== Caenorhabditis elegans glrx-21 – Glutaredoxin domain-containing protein ==

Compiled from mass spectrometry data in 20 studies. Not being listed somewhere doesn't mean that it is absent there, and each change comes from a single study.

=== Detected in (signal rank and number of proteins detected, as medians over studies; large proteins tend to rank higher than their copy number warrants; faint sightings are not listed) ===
- gonad; rank 150 of 2500 (1 study)
- intestine; rank 260 of 2100 (1 study)
- whole body; rank 1200 of 5100 (4 studies, 760 to 1500)
- whole organism; rank 1400 of 4100 (6 studies, 320 to 2700)
- larva; rank 1400 of 3300 (1 study)
- whole animal; rank 1700 of 5000 (3 studies, 1300 to 2300)
- dauer larva; rank 1400 of 3100 (1 study)
- embryo; rank 1200 of 1900 (1 study)
- adult worm; rank 1400 of 2100 (1 study)
- young adult; rank 3100 of 5200 (2 studies, 3000 to 3300)

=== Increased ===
- added Sip1 vs no added chaperone, in insoluble fraction of lysate from non-synchronized hsp-17 deletion Caenorhabditis elegans heated at 37 °C: 2.9× (n=4)